J domain-containing protein (DNAJC5), Chlorocebus sabaeus

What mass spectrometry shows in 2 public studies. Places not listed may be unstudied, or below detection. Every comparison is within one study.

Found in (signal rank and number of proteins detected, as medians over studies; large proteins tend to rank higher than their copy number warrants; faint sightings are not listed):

• Vero E6 cells (Chlorocebus sabaeus with Severe acute respiratory syndrome coronavirus 2) [#2300 of 6100 (1 study)]
• Vero E6 cells [#2600 of 6100 (1 study)]
• COS-7 cells [#5200 of 7900 (1 study)]